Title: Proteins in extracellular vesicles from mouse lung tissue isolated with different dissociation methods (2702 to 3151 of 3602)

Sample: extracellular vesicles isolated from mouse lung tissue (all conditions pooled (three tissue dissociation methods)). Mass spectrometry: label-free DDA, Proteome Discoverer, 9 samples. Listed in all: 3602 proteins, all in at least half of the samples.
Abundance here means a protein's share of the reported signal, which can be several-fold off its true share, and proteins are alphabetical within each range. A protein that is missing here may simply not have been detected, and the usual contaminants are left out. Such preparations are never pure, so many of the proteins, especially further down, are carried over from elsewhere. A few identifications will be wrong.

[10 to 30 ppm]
gene_name	protein_name
Gclm	Glutamate--cysteine ligase regulatory subunit

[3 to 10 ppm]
symbol	description
Abca2	ATP-binding cassette sub-family A member 2
Abca9	ATP-binding cassette sub-family A member 9
Abcc1	Multidrug resistance-associated protein 1
Abhd13	Protein ABHD13
Abhd6	Monoacylglycerol lipase ABHD6
Acacb	Acetyl-CoA carboxylase 2
Acot1	Acyl-coenzyme A thioesterase 1
Acta1	Actin, alpha skeletal muscle
Adamtsl4	ADAMTS-like protein 4
Adcy2	Adenylate cyclase type 2
Adrb1	Beta-1 adrenergic receptor
Adrb2	Beta-2 adrenergic receptor
Agfg2	Arf-GAP domain and FG repeat-containing protein 2
Ago2	Protein argonaute-2
Aip	AH receptor-interacting protein
Akap10	A-kinase anchor protein 10, mitochondrial
Akap13	A-kinase anchor protein 13
Akt2	RAC-beta serine/threonine-protein kinase
Alg1	Chitobiosyldiphosphodolichol beta-mannosyltransferase
Alg13	UDP-N-acetylglucosamine transferase subunit ALG13
Alg2	Alpha-1,3/1,6-mannosyltransferase ALG2
Amdhd2	N-acetylglucosamine-6-phosphate deacetylase
Ampd3	AMP deaminase 3
Ankh	Mineralization regulator ANKH
Ankrd13a	Ankyrin repeat domain-containing protein 13A
Ap1s3	AP-1 complex subunit sigma-3
Apbb1ip	Amyloid beta A4 precursor protein-binding family B member 1-interacting protein
Arhgap17	Rho GTPase-activating protein 17
Arhgap27	Rho GTPase-activating protein 27
Arhgap31	Rho GTPase-activating protein 31
Arhgap6	Rho GTPase-activating protein 6
Arhgef28	Rho guanine nucleotide exchange factor 28
Arhgef5	Rho guanine nucleotide exchange factor 5
Armt1	Damage-control phosphatase ARMT1
Ate1	Arginyl-tRNA--protein transferase 1
Atf1	Cyclic AMP-dependent transcription factor ATF-1
Atp2a1	Sarcoplasmic/endoplasmic reticulum calcium ATPase 1
Atp7a	Copper-transporting ATPase 1
Axl	Tyrosine-protein kinase receptor UFO
B3gat3	Galactosylgalactosylxylosylprotein 3-beta-glucuronosyltransferase 3
B4galt4	Beta-1,4-galactosyltransferase 4
B4gat1	Beta-1,4-glucuronyltransferase 1
B9d2	B9 domain-containing protein 2
Babam2	BRISC and BRCA1-A complex member 2
Bbs9	Protein PTHB1
Bcas3	BCAS3 microtubule associated cell migration factor
Bcr	Breakpoint cluster region protein
Becn1	Beclin-1
Bltp2	Bridge-like lipid transfer protein family member 2
Bmpr2	Bone morphogenetic protein receptor type-2
Bpgm	Bisphosphoglycerate mutase
Bpnt2	Golgi-resident adenosine 3',5'-bisphosphate 3'-phosphatase
Brcc3dc	Lys-63-specific deubiquitinase BRCC36-like
Bspry	B box and SPRY domain-containing protein
C1qc	Complement C1q subcomponent subunit C
C1qtnf2	Complement C1q tumor necrosis factor-related protein 2
Ca3	Carbonic anhydrase 3
Camk2g	Calcium/calmodulin-dependent protein kinase type II subunit gamma
Carhsp1	Calcium-regulated heat stable protein 1
Carm1	Histone-arginine methyltransferase CARM1
Casp3	Caspase-3
Ccdc134	Coiled-coil domain-containing protein 134
Ccdc39	Coiled-coil domain-containing protein 39
Cd2ap	CD2-associated protein
Cd40	Tumor necrosis factor receptor superfamily member 5
Cd5l	CD5 antigen-like
Cd93	Complement component C1q receptor
Cdk18	Cyclin-dependent kinase 18
Cdk4	Cyclin-dependent kinase 4
Cdk5	Cyclin-dependent kinase 5
Cds2	Phosphatidate cytidylyltransferase 2
Celf1	CUGBP Elav-like family member 1
Celf2	CUGBP Elav-like family member 2
Cherp	Calcium homeostasis endoplasmic reticulum protein
Chia	Acidic mammalian chitinase
Ckmt2	Creatine kinase S-type, mitochondrial
Clasp1	CLIP-associating protein 1
Clcn7	H(+)/Cl(-) exchange transporter 7
Clybl	Citramalyl-CoA lyase, mitochondrial
Cmtm4	CKLF-like MARVEL transmembrane domain-containing protein 4
Cnrip1	CB1 cannabinoid receptor-interacting protein 1
Cog1	Conserved oligomeric Golgi complex subunit 1
Cog2	Conserved oligomeric Golgi complex subunit 2
Col1a2	Collagen alpha-2(I) chain
Commd8	COMM domain-containing protein 8
Cpsf1	Cleavage and polyadenylation specificity factor subunit 1
Cpsf2	Cleavage and polyadenylation specificity factor subunit 2
Cpt2	Carnitine O-palmitoyltransferase 2, mitochondrial
Cryl1	Lambda-crystallin homolog
Crym	Ketimine reductase mu-crystallin
Cryzl1	Quinone oxidoreductase-like protein 1
Ctc1	CST complex subunit CTC1
Ctnna2	Catenin alpha-2
Ctnnbl1	Beta-catenin-like protein 1
Ctsl	Procathepsin L
Cttn	Src substrate cortactin
Cul4b	Cullin-4B
Cyp51a1	Lanosterol 14-alpha demethylase
Cyrib	CYFIP-related Rac1 interactor B
Cyth3	Cytohesin-3
Daam2	Disheveled-associated activator of morphogenesis 2
Dazap1	DAZ-associated protein 1
Dbi	Acyl-CoA-binding protein
Dbnl	Drebrin-like protein
Dcaf8	DDB1- and CUL4-associated factor 8
Dcakd	Dephospho-CoA kinase domain-containing protein
Dcps	m7GpppX diphosphatase
Dctn4	Dynactin subunit 4
Dcun1d1	DCN1-like protein 1
Dcun1d2	DCN1-like protein 2
Dglucy	D-glutamate cyclase, mitochondrial
Dhdh	Trans-1,2-dihydrobenzene-1,2-diol dehydrogenase
Dhfr	Dihydrofolate reductase
Dhx29	ATP-dependent RNA helicase DHX29
Dhx36	ATP-dependent DNA/RNA helicase DHX36
Dld	Dihydrolipoyl dehydrogenase, mitochondrial
Dlg3	Disks large homolog 3
Dlgap4	Disks large-associated protein 4
Dmxl1	DmX-like protein 1
Dnaaf5	Dynein axonemal assembly factor 5
Dnah5	Dynein axonemal heavy chain 5
Dnajb1	DnaJ homolog subfamily B member 1
Dnajb2	DnaJ homolog subfamily B member 2
Dnajc1	DnaJ homolog subfamily C member 1
Dnajc16	DnaJ homolog subfamily C member 16
Dnajc25	DnaJ homolog subfamily C member 25
Dnmt1	DNA (cytosine-5)-methyltransferase 1
Dpp8	Dipeptidyl peptidase 8
Dram2	DNA damage-regulated autophagy modulator protein 2
Dusp23	Dual specificity protein phosphatase 23
Dynlt4	Dynein light chain Tctex-type 4
Echdc3	Enoyl-CoA hydratase domain-containing protein 3, mitochondrial
Edil3	EGF-like repeat and discoidin I-like domain-containing protein 3
Eif2a	Eukaryotic translation initiation factor 2A
Eif2b1	Translation initiation factor eIF2B subunit alpha
Eipr1	EARP and GARP complex-interacting protein 1
Elavl1	ELAV-like protein 1
Elp2	Elongator complex protein 2
Emc3	ER membrane protein complex subunit 3
Engase	Cytosolic endo-beta-N-acetylglucosaminidase
Enpp5	Ectonucleotide pyrophosphatase/phosphodiesterase family member 5
Eps8	Epidermal growth factor receptor kinase substrate 8
Eri3	ERI1 exoribonuclease 3
Exosc6	Exosome complex component MTR3
F13a1	Coagulation factor XIII A chain
Fabp3	Fatty acid-binding protein, heart
Fads3	Fatty acid desaturase 3
Fam3a	Protein FAM3A
Farp2	FERM, ARHGEF and pleckstrin domain-containing protein 2
Fas	Tumor necrosis factor receptor superfamily member 6
Fbl	rRNA 2'-O-methyltransferase fibrillarin
Fcgr2	Low affinity immunoglobulin gamma Fc region receptor II
Fcho2	F-BAR domain only protein 2
Fer	Tyrosine-protein kinase Fer
Fgf1	Fibroblast growth factor 1
Fgfr2	Fibroblast growth factor receptor 2
Fibp	Acidic fibroblast growth factor intracellular-binding protein
Fmnl1	Formin-like protein 1
Fxr1	RNA-binding protein FXR1
Fyco1	FYVE and coiled-coil domain-containing protein 1
G3bp1	Ras GTPase-activating protein-binding protein 1
Galnt4	Polypeptide N-acetylgalactosaminyltransferase 4
Gatd3	Glutamine amidotransferase-like class 1 domain-containing protein 3, mitochondrial
Ggt1	Glutathione hydrolase 1 proenzyme
Ggt5	Glutathione hydrolase 5 proenzyme
Gid8	Glucose-induced degradation protein 8 homolog
Glb1	Beta-galactosidase
Glmp	Glycosylated lysosomal membrane protein
Glrx3	Glutaredoxin-3
Glt8d1	Glycosyltransferase 8 domain-containing protein 1
Gltp	Glycolipid transfer protein
Gmpr	GMP reductase 1
Gnptg	N-acetylglucosamine-1-phosphotransferase subunit gamma
Gns	N-acetylglucosamine-6-sulfatase
Gopc	Golgi-associated PDZ and coiled-coil motif-containing protein
Got2	Aspartate aminotransferase, mitochondrial
Gpr180	Integral membrane protein GPR180
Gpt	Alanine aminotransferase 1
Grb14	Growth factor receptor-bound protein 14
Grk2	Beta-adrenergic receptor kinase 1
Gsdmd	Gasdermin-D
Hdac10	Polyamine deacetylase HDAC10
Heatr5a	HEAT repeat-containing protein 5A
Heatr5b	HEAT repeat-containing protein 5B
Hnrnpa1	Heterogeneous nuclear ribonucleoprotein A1
Hnrnpab	Heterogeneous nuclear ribonucleoprotein A/B
Hook3	Protein Hook homolog 3
Hspbp1	Hsp70-binding protein 1
Htatsf1	17S U2 SnRNP complex component HTATSF1
Ifit2	Interferon-induced protein with tetratricopeptide repeats 2
Ift25	Intraflagellar transport protein 25 homolog
Ift80	Intraflagellar transport protein 80 homolog
Igbp1	Immunoglobulin-binding protein 1
Ilkap	Integrin-linked kinase-associated serine/threonine phosphatase 2C
Inpp4a	Inositol polyphosphate-4-phosphatase type I A
Inpp5d	Phosphatidylinositol 3,4,5-trisphosphate 5-phosphatase 1
Irak4	Interleukin-1 receptor-associated kinase 4
Irf3	Interferon regulatory factor 3
Irgm1	Immunity-related GTPase family M protein 1
Isg20	Interferon-stimulated gene 20 kDa protein
Isyna1	Inositol-3-phosphate synthase 1
Itch	E3 ubiquitin-protein ligase Itchy
Itfg1	T-cell immunomodulatory protein
Itih4	Inter alpha-trypsin inhibitor, heavy chain 4
Iyd	Iodotyrosine deiodinase 1
Jam2	Junctional adhesion molecule B
Jam3	Junctional adhesion molecule C
Kbtbd11	Kelch repeat and BTB domain-containing protein 11
Keap1	Kelch-like ECH-associated protein 1
Khsrp	Far upstream element-binding protein 2
Klc3	Kinesin light chain 3
Lasp1	LIM and SH3 domain protein 1
Lemd3	Inner nuclear membrane protein Man1
Lgals3	Galectin-3
Lgalsl	Galectin-related protein
Llgl1	Lethal(2) giant larvae protein homolog 1
Lrrc75a	Leucine-rich repeat-containing protein 75A
Mab21l4	Protein mab-21-like 4
Man1b1	Endoplasmic reticulum mannosyl-oligosaccharide 1,2-alpha-mannosidase
Man2a2	Alpha-mannosidase 2x
Map1b	Microtubule-associated protein 1B
Map2k4	Dual specificity mitogen-activated protein kinase kinase 4
Map4k2	Mitogen-activated protein kinase kinase kinase kinase 2
Mapk9	Mitogen-activated protein kinase 9
Mapre3	Microtubule-associated protein RP/EB family member 3
Mark3	MAP/microtubule affinity-regulating kinase 3
Masp2	Mannan-binding lectin serine protease 2
Mat2b	Methionine adenosyltransferase 2 subunit beta
Mblac2	Acyl-coenzyme A thioesterase MBLAC2
Med16	Mediator of RNA polymerase II transcription subunit 16
Mef2d	Myocyte-specific enhancer factor 2D
Metap1	Methionine aminopeptidase 1
Mgat5	Alpha-1,6-mannosylglycoprotein 6-beta-N-acetylglucosaminyltransferase A
Mgst3	Glutathione S-transferase 3, mitochondrial
Mindy1	Ubiquitin carboxyl-terminal hydrolase MINDY-1
Mkln1	Muskelin
Mpc1	Mitochondrial pyruvate carrier 1
Mpeg1	Macrophage-expressed gene 1 protein
Mprip	Myosin phosphatase Rho-interacting protein
Msto1	Protein misato homolog 1
Mtm1	Myotubularin
Mtr	Methionine synthase
Mttp	Microsomal triglyceride transfer protein large subunit
Mvk	Mevalonate kinase
Mxra8	Matrix remodeling-associated protein 8
Myo5a	Unconventional myosin-Va
Myo9b	Unconventional myosin-IXb
Naaa	N-acylethanolamine-hydrolyzing acid amidase
Nanp	N-acylneuraminate-9-phosphatase
Nbeal2	Neurobeachin-like protein 2
Ncbp1	Nuclear cap-binding protein subunit 1
Ncbp2	Nuclear cap-binding protein subunit 2
Ncdn	Neurochondrin
Nckap1l	Nck-associated protein 1-like
Ncs1	Neuronal calcium sensor 1
Ndrg3	Protein NDRG3
Ndufa6	NADH dehydrogenase [ubiquinone] 1 alpha subcomplex subunit 6
Ndufb4	NADH dehydrogenase [ubiquinone] 1 beta subcomplex subunit 4
Ndufb5	NADH dehydrogenase [ubiquinone] 1 beta subcomplex subunit 5, mitochondrial
Ndufb8	NADH dehydrogenase [ubiquinone] 1 beta subcomplex subunit 8, mitochondrial
Ndufb9	NADH dehydrogenase [ubiquinone] 1 beta subcomplex subunit 9
Ndufc2	NADH dehydrogenase [ubiquinone] 1 subunit C2
Nectin2	Nectin-2
Nfia	Nuclear factor 1 A-type
Nfkb2	Nuclear factor NF-kappa-B p100 subunit
Nkx2-1	Homeobox protein Nkx-2.1
Nmral1	NmrA-like family domain-containing protein 1
Nod1	Nucleotide-binding oligomerization domain-containing protein 1
Nop58	Nucleolar protein 58
Nqo2	Ribosyldihydronicotinamide dehydrogenase [quinone]
Nt5c2	Cytosolic purine 5'-nucleotidase
Nudcd3	NudC domain-containing protein 3
Nup88	Nuclear pore complex protein Nup88
Osbpl10	Oxysterol-binding protein-related protein 10
Osgep	tRNA N6-adenosine threonylcarbamoyltransferase
Otulin	Ubiquitin thioesterase otulin
P3h1	Prolyl 3-hydroxylase 1
Pafah2	Platelet-activating factor acetylhydrolase 2, cytoplasmic
Paip1	Polyadenylate-binding protein-interacting protein 1
Palld	Palladin
Palm	Paralemmin-1
Pank4	4'-phosphopantetheine phosphatase
Parp9	Protein mono-ADP-ribosyltransferase PARP9
Pcyt1a	Choline-phosphate cytidylyltransferase A
Pde7b	3',5'-cyclic-AMP phosphodiesterase 7B
Pds5b	Sister chromatid cohesion protein PDS5 homolog B
Pex11b	Peroxisomal membrane protein 11B
Pfdn2	Prefoldin subunit 2
Pfn2	Profilin-2
Pggt1b	Geranylgeranyl transferase type-1 subunit beta
Phactr4	Phosphatase and actin regulator 4
Pi4k2a	Phosphatidylinositol 4-kinase type 2-alpha
Pigo	GPI ethanolamine phosphate transferase 3, catalytic subunit
Pik3c2a	Phosphatidylinositol 4-phosphate 3-kinase C2 domain-containing subunit alpha
Pip5k1a	Phosphatidylinositol 4-phosphate 5-kinase type-1 alpha
Pip5k1c	Phosphatidylinositol 4-phosphate 5-kinase type-1 gamma
Pir	Pirin
Pitpnc1	Cytoplasmic phosphatidylinositol transfer protein 1
Pla2g4a	Cytosolic phospholipase A2
Plcb1	1-phosphatidylinositol 4,5-bisphosphate phosphodiesterase beta-1
Pld2	Phospholipase D2
Pld3	5'-3' exonuclease PLD3
Plpp3	Phospholipid phosphatase 3
Podn	Podocan
Poglut2	Protein O-glucosyltransferase 2
Pomgnt1	Protein O-linked-mannose beta-1,2-N-acetylglucosaminyltransferase 1
Pomgnt2	Protein O-linked-mannose beta-1,4-N-acetylglucosaminyltransferase 2
Postn	Periostin
Ppat	Amidophosphoribosyltransferase
Ppp4r3a	Serine/threonine-protein phosphatase 4 regulatory subunit 3A
Ppwd1	Peptidylprolyl isomerase domain and WD repeat-containing protein 1
Prg2	Bone marrow proteoglycan
Prpsap1	Phosphoribosyl pyrophosphate synthase-associated protein 1
Prrc1	Protein PRRC1
Psmd9	26S proteasome non-ATPase regulatory subunit 9
Ptdss1	Phosphatidylserine synthase 1
Ptprg	Receptor-type tyrosine-protein phosphatase gamma
Ptpru	Receptor-type tyrosine-protein phosphatase U
Qrich1	Transcriptional regulator QRICH1
Qsox2	Sulfhydryl oxidase 2
Rab27b	Ras-related protein Rab-27B
Rab34	Ras-related protein Rab-34
Rab3a	Ras-related protein Rab-3A
Rabggta	Geranylgeranyl transferase type-2 subunit alpha
Rae1	mRNA export factor
Rap2b	Ras-related protein Rap-2b
Rbck1	RanBP-type and C3HC4-type zinc finger-containing protein 1
Rbm39	RNA-binding protein 39
Rcor1	REST corepressor 1
Reps1	RalBP1-associated Eps domain-containing protein 1
Rhot1	Mitochondrial Rho GTPase 1
Rimoc1	RAB7A-interacting MON1-CCZ1 complex subunit 1
Rin3	Ras and Rab interactor 3
Rit1	GTP-binding protein Rit1
Rpe	Ribulose-phosphate 3-epimerase
Rpl13a	Large ribosomal subunit protein uL13
Rpl23a	Large ribosomal subunit protein uL23
Rptor	Regulatory-associated protein of mTOR
RtcA	RNA 3'-terminal phosphate cyclase
Rtn1	Reticulon-1
S1pr3	Sphingosine 1-phosphate receptor 3
Samm50	Sorting and assembly machinery component 50 homolog
Sbf1	Myotubularin-related protein 5
Scarf2	Scavenger receptor class F member 2
Scly	Selenocysteine lyase
Scrn1	Secernin-1
Scyl2	SCY1-like protein 2
Sdk1	Protein sidekick-1
Sec13	Protein SEC13 homolog
Sema3a	Semaphorin-3A
Sema3e	Semaphorin-3E
Serinc1	Serine incorporator 1
Serpinb1a	Leukocyte elastase inhibitor A
Serpinb8	Serpin B8
Setd3	Actin-histidine N-methyltransferase
Setd7	Histone-lysine N-methyltransferase SETD7
Sf3b6	Splicing factor 3B subunit 6
Sfrp1	Secreted frizzled-related protein 1
Sh3bgrl3	SH3 domain-binding glutamic acid-rich-like protein 3
Sin3a	Paired amphipathic helix protein Sin3a
Sirt2	NAD-dependent protein deacetylase sirtuin-2
Slc17a5	Sialin
Slc25a24	Mitochondrial adenyl nucleotide antiporter SLC25A24
Slc35c1	GDP-fucose transporter 1
Slc4a4	Electrogenic sodium bicarbonate cotransporter 1
Slc6a2	Sodium-dependent noradrenaline transporter
Slc7a6	Y+L amino acid transporter 2
Slco4c1	Solute carrier organic anion transporter family member 4C1
Smap1	Stromal membrane-associated protein 1
Smarce1	SWI/SNF-related matrix-associated actin-dependent regulator of chromatin subfamily E member 1
Smc3	Structural maintenance of chromosomes protein 3
Snap47	Synaptosomal-associated protein 47
Snrnp40	U5 small nuclear ribonucleoprotein 40 kDa protein
Snrpa	U1 small nuclear ribonucleoprotein A
Snrpa1	U2 small nuclear ribonucleoprotein A'
Snx19	Sorting nexin-19
Snx33	Sorting nexin-33
Sod3	Extracellular superoxide dismutase [Cu-Zn]
Sphk1	Sphingosine kinase 1
Spon1	Spondin-1
Srsf6	Serine/arginine-rich splicing factor 6
Srsf7	Serine/arginine-rich splicing factor 7
St3gal1	CMP-N-acetylneuraminate-beta-galactosamide-alpha-2,3-sialyltransferase 1
Stard13	StAR-related lipid transfer protein 13
Stk38l	Serine/threonine-protein kinase 38-like
Strn3	Striatin-3
Stx7	Syntaxin-7
Stx8	Syntaxin-8
Sympk	Symplekin
Tacc1	Transforming acidic coiled-coil-containing protein 1
Tanc1	Protein TANC1
Tbc1d2b	TBC1 domain family member 2B
Tbc1d4	TBC1 domain family member 4
Tbcc	Tubulin-specific chaperone C
Tbck	TBC domain-containing protein kinase-like protein
Tbl2	Transducin beta-like protein 2
Tek	Angiopoietin-1 receptor
Thbs3	Thrombospondin-3
Tinagl1	Tubulointerstitial nephritis antigen-like
Tkfc	Triokinase/FMN cyclase
Tlcd1	TLC domain-containing protein 1
Tm2d2	TM2 domain-containing protein 2
Tmc4	Voltage-gated chloride channel TMC4
Tmem119	Transmembrane protein 119
Tmem164	Transmembrane protein 164
Tmem220	Transmembrane protein 220
Tmem38a	Trimeric intracellular cation channel type A
Tmem53	Transmembrane protein 53
Tmem68	DGAT1/2-independent enzyme synthesizing storage lipids
Tnks1bp1	182 kDa tankyrase-1-binding protein
Tnpo3	Transportin-3
Tomm34	Mitochondrial import receptor subunit TOM34
Top3b	DNA topoisomerase 3-beta-1
Tp53bp2	Apoptosis-stimulating of p53 protein 2
Tpcn1	Two pore calcium channel protein 1
Traf7	E3 ubiquitin-protein ligase TRAF7
Trappc13	Trafficking protein particle complex subunit 13
Trrap	Transformation/transcription domain-associated protein
Tsn	Translin
Ttl	Tubulin--tyrosine ligase
Tufm	Elongation factor Tu, mitochondrial
Twf2	Twinfilin-2
Twsg1	Twisted gastrulation protein homolog 1
U2af2	Splicing factor U2AF 65 kDa subunit
Uap1	UDP-N-acetylhexosamine pyrophosphorylase
Ubac2	Ubiquitin-associated domain-containing protein 2
Ube2o	(E3-independent) E2 ubiquitin-conjugating enzyme UBE2O
Ube4a	Ubiquitin conjugation factor E4 A
Ubqln1	Ubiquilin-1
Ufsp2	Ufm1-specific protease 2
Umps	Uridine 5'-monophosphate synthase
Unc119b	Protein unc-119 homolog B
Usp10	Ubiquitin carboxyl-terminal hydrolase 10
Usp39	Ubiquitin carboxyl-terminal hydrolase 39
Usp8	Ubiquitin carboxyl-terminal hydrolase 8
Uxs1	UDP-glucuronic acid decarboxylase 1
Vamp7	Vesicle-associated membrane protein 7
Vav1	Proto-oncogene vav
Vegfa	Vascular endothelial growth factor A, long form
Vipas39	Spermatogenesis-defective protein 39 homolog
Vldlr	Very low-density lipoprotein receptor
Vps39	Vam6/Vps39-like protein
Vps8	Vacuolar protein sorting-associated protein 8 homolog
Vrk1	Serine/threonine-protein kinase VRK1
Wasl	Actin nucleation-promoting factor WASL
Wdr37	WD repeat-containing protein 37
Wdr44	WD repeat-containing protein 44
Wdr45b	WD repeat domain phosphoinositide-interacting protein 3
Wdr48	WD repeat-containing protein 48